**Compounds identified in a salad dressing by LC-MS/MS**

A salad dressing of unspecified recipe was extracted with ethanol and analysed by reversed-phase LC-MS/MS in positive ion mode, with compounds named by spectral library matching. Dressings combine oils, vinegar and spices, so many matches can be traced to individual ingredients.

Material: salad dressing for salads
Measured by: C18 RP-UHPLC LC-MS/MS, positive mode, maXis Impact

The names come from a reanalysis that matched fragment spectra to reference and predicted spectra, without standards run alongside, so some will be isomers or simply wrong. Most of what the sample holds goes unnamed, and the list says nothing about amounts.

6-Gingerol
Feruloyltyramine
Piperanine
Piperine
Piperolein B
Piperylin
Sesamin
Sinapine
Tetrahydroharman-3-carboxylic acid
Tryptophan
Valylproline

Piperine and its relatives piperanine, piperolein B and piperylin are alkaloids from black pepper. Sesamin is a lignan from sesame, sinapine is a choline ester typical of mustard seed, and 6-gingerol is the main pungent compound of ginger, which together point to the spices and oils in the dressing.